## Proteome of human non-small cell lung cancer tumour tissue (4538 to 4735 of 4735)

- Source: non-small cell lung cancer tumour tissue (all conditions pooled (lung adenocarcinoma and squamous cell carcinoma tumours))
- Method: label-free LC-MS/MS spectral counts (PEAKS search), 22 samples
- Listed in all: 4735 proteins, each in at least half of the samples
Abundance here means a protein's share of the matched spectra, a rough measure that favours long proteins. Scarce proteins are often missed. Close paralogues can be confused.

gene	accession	protein_name	amount (ppm)
MASP2	O00187	Mannan-binding lectin serine protease 2	14
YPEL5	P62699	Protein yippee-like 5	14
PARVB	Q9HBI1	Beta-parvin	14
TDRKH	Q9Y2W6	Tudor and KH domain-containing protein	14
TCP11L1	Q9NUJ3	T-complex protein 11-like protein 1	14
INTS12	Q96CB8	Integrator complex subunit 12	14
CALHM5	Q8N5C1	Calcium homeostasis modulator protein 5	14
RAF1	P04049	RAF proto-oncogene serine/threonine-protein kinase	14
MBD2	Q9UBB5	Methyl-CpG-binding domain protein 2	14
USP16	Q9Y5T5	Ubiquitin carboxyl-terminal hydrolase 16	14
COX7C	P15954	Cytochrome c oxidase subunit 7C, mitochondrial	14
SLC12A4	Q9UP95	Solute carrier family 12 member 4	14
RANBP6	O60518	Ran-binding protein 6	14
CDKAL1	Q5VV42	Threonylcarbamoyladenosine tRNA methylthiotransferase	14
RFC3	P40938	Replication factor C subunit 3	14
RHBDD1	Q8TEB9	Rhomboid-related protein 4	14
TSPAN13	O95857	Tetraspanin-13	14
EMC8	O43402	ER membrane protein complex subunit 8	14
JMJD6	Q6NYC1	Bifunctional arginine demethylase and lysyl-hydroxylase JMJD6	14
ANAPC1	Q9H1A4	Anaphase-promoting complex subunit 1	14
UXS1	Q8NBZ7	UDP-glucuronic acid decarboxylase 1	14
ISCA2	Q86U28	Iron-sulfur cluster assembly 2 homolog, mitochondrial	14
UBL4A	P11441	Ubiquitin-like protein 4A	14
RABGAP1L	B7ZAP0	Rab GTPase-activating protein 1-like, isoform 10	14
TOR1B	O14657	Torsin-1B	14
PRRC2B	Q5JSZ5	Protein PRRC2B	14
TERF2	Q15554	Telomeric repeat-binding factor 2	14
TMEM201	Q5SNT2	Transmembrane protein 201	14
CYP7B1	O75881	Cytochrome P450 7B1	14
SAP18	O00422	Histone deacetylase complex subunit SAP18	14
ELOVL5	Q9NYP7	Very long chain fatty acid elongase 5	14
ANKMY2	Q8IV38	Ankyrin repeat and MYND domain-containing protein 2	14
WDFY3	Q8IZQ1	WD repeat and FYVE domain-containing protein 3	14
BECN1	Q14457	Beclin-1	14
PODN	Q7Z5L7	Podocan	14
VRK1	Q99986	Serine/threonine-protein kinase VRK1	14
NFX1	Q12986	Transcriptional repressor NF-X1	14
GATAD2A	Q86YP4	Transcriptional repressor p66-alpha	14
ELP2	Q6IA86	Elongator complex protein 2	14
RFX1	P22670	MHC class II regulatory factor RFX1	14
AMFR	Q9UKV5	E3 ubiquitin-protein ligase AMFR	14
BRD2	P25440	Bromodomain-containing protein 2	14
POTEJ	P0CG39	POTE ankyrin domain family member J	14
SUGP2	Q8IX01	SURP and G-patch domain-containing protein 2	13
PELO	Q9BRX2	Protein pelota homolog	13
CLMN	Q96JQ2	Calmin	13
ARHGAP31	Q2M1Z3	Rho GTPase-activating protein 31	13
ATXN2	Q99700	Ataxin-2	13
UPF3B	Q9BZI7	Regulator of nonsense transcripts 3B	13
HEATR5A	Q86XA9	HEAT repeat-containing protein 5A	13
COQ8A	Q8NI60	Atypical kinase COQ8A, mitochondrial	13
UBR7	Q8N806	Putative E3 ubiquitin-protein ligase UBR7	13
TRAPPC13	A5PLN9	Trafficking protein particle complex subunit 13	13
EARS2	Q5JPH6	Nondiscriminating glutamyl-tRNA synthetase EARS2, mitochondrial	13
TGFBRAP1	Q8WUH2	Transforming growth factor-beta receptor-associated protein 1	13
YJU2	Q9BW85	Splicing factor YJU2	13
NOTCH3	Q9UM47	Neurogenic locus notch homolog protein 3	13
EPB41L5	Q9HCM4	Band 4.1-like protein 5	13
STK17B	O94768	Serine/threonine-protein kinase 17B	13
WDR13	Q9H1Z4	WD repeat-containing protein 13	13
BLOC1S1	P78537	Biogenesis of lysosome-related organelles complex 1 subunit 1	13
MYO5A	Q9Y4I1	Unconventional myosin-Va	13
MRPL3	P09001	Large ribosomal subunit protein uL3m	13
VPS8	Q8N3P4	Vacuolar protein sorting-associated protein 8 homolog	13
SELENOI	Q9C0D9	Ethanolaminephosphotransferase 1	13
TIMM17A	Q99595	Mitochondrial import inner membrane translocase subunit Tim17-A	13
NKX2-1	P43699	Homeobox protein Nkx-2.1	13
MDP1	Q86V88	Magnesium-dependent phosphatase 1	13
IGHV3-64D	A0A0J9YX35	Immunoglobulin heavy variable 3-64D	13
PGAM5	Q96HS1	Serine/threonine-protein phosphatase PGAM5, mitochondrial	13
KLHDC4	Q8TBB5	Kelch domain-containing protein 4	13
ADGRA2	Q96PE1	Adhesion G protein-coupled receptor A2	13
PDE5A	O76074	cGMP-specific 3',5'-cyclic phosphodiesterase	13
ARFGEF3	Q5TH69	Brefeldin A-inhibited guanine nucleotide-exchange protein 3	13
TSR2	Q969E8	Pre-rRNA-processing protein TSR2 homolog	13
CCNT1	O60563	Cyclin-T1	13
FIBP	O43427	Acidic fibroblast growth factor intracellular-binding protein	13
DEPTOR	Q8TB45	DEP domain-containing mTOR-interacting protein	13
ATL1	Q8WXF7	Atlastin-1	13
ENPEP	Q07075	Glutamyl aminopeptidase	13
PLD1	Q13393	Phospholipase D1	13
PSTPIP1	O43586	Proline-serine-threonine phosphatase-interacting protein 1	13
CARD19	Q96LW7	Caspase recruitment domain-containing protein 19	13
EMC10	Q5UCC4	ER membrane protein complex subunit 10	13
AFAP1	Q8N556	Actin filament-associated protein 1	13
PLEKHA2	Q9HB19	Pleckstrin homology domain-containing family A member 2	13
DIMT1	Q9UNQ2	Dimethyladenosine transferase	13
LRRC1	Q9BTT6	Leucine-rich repeat-containing protein 1	13
GGCX	P38435	Vitamin K-dependent gamma-carboxylase	13
ARSD	P51689	Arylsulfatase D	13
FGD2	Q7Z6J4	FYVE, RhoGEF and PH domain-containing protein 2	13
ZNF330	Q9Y3S2	Zinc finger protein 330	13
MED12	Q93074	Mediator of RNA polymerase II transcription subunit 12	13
CREBBP	Q92793	CREB-binding protein	13
TMEM106B	Q9NUM4	Transmembrane protein 106B	13
EFNB1	P98172	Ephrin-B1	13
OTUD7B	Q6GQQ9	OTU domain-containing protein 7B	13
CSNK1D/CSNK1E	P48730	Casein kinase I isoform delta	13
MAPK9	P45984	Mitogen-activated protein kinase 9	12
RNF214	Q8ND24	RING finger protein 214	12
ERCC2	P18074	General transcription and DNA repair factor IIH helicase subunit XPD	12
ARL6IP4	Q66PJ3	ADP-ribosylation factor-like protein 6-interacting protein 4	12
RIPOR1	Q6ZS17	Rho family-interacting cell polarization regulator 1	12
SCO1	O75880	Protein SCO1 homolog, mitochondrial	12
MB21D2	Q8IYB1	Nucleotidyltransferase MB21D2	12
LEO1	Q8WVC0	RNA polymerase-associated protein LEO1	12
B3GLCT	Q6Y288	Beta-1,3-glucosyltransferase	12
USP28	Q96RU2	Ubiquitin carboxyl-terminal hydrolase 28	12
TMA16	Q96EY4	Translation machinery-associated protein 16	12
SZT2	Q5T011	KICSTOR complex protein SZT2	12
NUDT16L1	Q9BRJ7	Tudor-interacting repair regulator protein	12
MRTFA	Q969V6	Myocardin-related transcription factor A	12
METTL16	Q86W50	RNA N(6)-adenosine-methyltransferase METTL16	12
S100A2	P29034	Protein S100-A2	12
MEST	Q5EB52	Mesoderm-specific transcript homolog protein	12
ENTPD3	O75355	Ectonucleoside triphosphate diphosphohydrolase 3	12
FPGT	O14772	Fucose-1-phosphate guanylyltransferase	12
GLMN	Q92990	Glomulin	12
DMXL1	Q9Y485	DmX-like protein 1	12
SPG7	Q9UQ90	Mitochondrial inner membrane m-AAA protease component paraplegin	12
RNF181	Q9P0P0	E3 ubiquitin-protein ligase RNF181	12
RBM4B	Q9BQ04	RNA-binding protein 4B	12
AGFG2	O95081	Arf-GAP domain and FG repeat-containing protein 2	12
C1QA	P02745	Complement C1q subcomponent subunit A	12
LSM5	Q9Y4Y9	U6 snRNA-associated Sm-like protein LSm5	12
EMB	Q6PCB8	Embigin	12
FZD6	O60353	Frizzled-6	12
EXOC6	Q8TAG9	Exocyst complex component 6	12
INTS1	Q8N201	Integrator complex subunit 1	12
EFS	O43281	Embryonal Fyn-associated substrate	12
RAPGEF1	Q13905	Rap guanine nucleotide exchange factor 1	12
NACC1	Q96RE7	Nucleus accumbens-associated protein 1	12
RXRB	P28702	Retinoic acid receptor RXR-beta	12
SIDT2	Q8NBJ9	SID1 transmembrane family member 2	12
KSR1	Q8IVT5	Kinase suppressor of Ras 1	12
TSC22D2	O75157	TSC22 domain family protein 2	12
BOP1	Q14137	Ribosome biogenesis protein BOP1	12
PLVAP	Q9BX97	Plasmalemma vesicle-associated protein	12
TTC39C	Q8N584	Tetratricopeptide repeat protein 39C	12
ZFP91	Q96JP5	E3 ubiquitin-protein ligase ZFP91	12
RPAP1	Q9BWH6	RNA polymerase II-associated protein 1	11
GGA3	Q9NZ52	ADP-ribosylation factor-binding protein GGA3	11
RSBN1	Q5VWQ0	Lysine-specific demethylase 9	11
MRPL10	Q7Z7H8	Large ribosomal subunit protein uL10m	11
TBCK	Q8TEA7	TBC domain-containing protein kinase-like protein	11
SLC30A9	Q6PML9	Proton-coupled zinc antiporter SLC30A9, mitochondrial	11
PBX1	P40424	Pre-B-cell leukemia transcription factor 1	11
ZDHHC20	Q5W0Z9	Palmitoyltransferase ZDHHC20	11
CDK7	P50613	Cyclin-dependent kinase 7	11
MRPL2	Q5T653	Large ribosomal subunit protein uL2m	11
NOLC1	Q14978	Nucleolar and coiled-body phosphoprotein 1	11
TRIM3	O75382	Tripartite motif-containing protein 3	11
YTHDC2	Q9H6S0	3'-5' RNA helicase YTHDC2	11
IGHV3-9/IGHV3-43D	P01782	Immunoglobulin heavy variable 3-9	11
BRAP	Q7Z569	BRCA1-associated protein	11
SDR39U1	Q9NRG7	Epimerase family protein SDR39U1	11
GABARAPL2	P60520	Gamma-aminobutyric acid receptor-associated protein-like 2	11
POLR1G	O15446	DNA-directed RNA polymerase I subunit RPA34	11
RIPK2	O43353	Receptor-interacting serine/threonine-protein kinase 2	11
FGD5	Q6ZNL6	FYVE, RhoGEF and PH domain-containing protein 5	11
MBOAT2	Q6ZWT7	Membrane-bound glycerophospholipid O-acyltransferase 2	11
PTBP2	Q9UKA9	Polypyrimidine tract-binding protein 2	11
RAB3IL1	Q8TBN0	Guanine nucleotide exchange factor for Rab-3A	11
WDR36	Q8NI36	WD repeat-containing protein 36	11
RNGTT	O60942	mRNA-capping enzyme	11
HLA-F	P30511	HLA class I histocompatibility antigen, alpha chain F	11
BNIP2	Q12982	BCL2/adenovirus E1B 19 kDa protein-interacting protein 2	11
GTF2E2	P29084	Transcription initiation factor IIE subunit beta	11
SSU72	Q9NP77	RNA polymerase II subunit A C-terminal domain phosphatase SSU72	11
WDR12	Q9GZL7	Ribosome biogenesis protein WDR12	11
RAI1	Q7Z5J4	Retinoic acid-induced protein 1	11
ENGASE	Q8NFI3	Cytosolic endo-beta-N-acetylglucosaminidase	11
CAVIN4	Q5BKX8	Caveolae-associated protein 4	11
CAMSAP3	Q9P1Y5	Calmodulin-regulated spectrin-associated protein 3	11
SENP8	Q96LD8	Sentrin-specific protease 8	11
KMT2B	Q9UMN6	Histone-lysine N-methyltransferase 2B	11
TAPT1	Q6NXT6	Transmembrane anterior posterior transformation protein 1 homolog	11
TMEM181	Q9P2C4	Transmembrane protein 181	11
AP1S2	P56377	AP-1 complex subunit sigma-2	11
POLG	P54098	DNA polymerase subunit gamma-1	11
RPL29	P47914	Large ribosomal subunit protein eL29	11
MMAA	Q8IVH4	Methylmalonic aciduria type A protein, mitochondrial	11
MAP7	Q14244	Ensconsin	11
PANX1	Q96RD7	Pannexin-1	11
MOCS2	O96007	Molybdopterin synthase catalytic subunit	11
TOR2A	Q5JU69	Torsin-2A	11
BLTP3B	A0JNW5	Bridge-like lipid transfer protein family member 3B	11
PHACTR2	O75167	Phosphatase and actin regulator 2	11
ICAM2	P13598	Intercellular adhesion molecule 2	11
DDX54	Q8TDD1	ATP-dependent RNA helicase DDX54	11
MKLN1	Q9UL63	Muskelin	11
CALCOCO2	Q13137	Calcium-binding and coiled-coil domain-containing protein 2	11
RGS3	P49796	Regulator of G-protein signaling 3	11
TMEM65	Q6PI78	Transmembrane protein 65	11
TSEN15	Q8WW01	tRNA-splicing endonuclease subunit Sen15	11
ARL15	Q9NXU5	ADP-ribosylation factor-like protein 15	10
ASF1A	Q9Y294	Histone chaperone ASF1A	10
TIMM10B	Q9Y5J6	Mitochondrial import inner membrane translocase subunit Tim10 B	10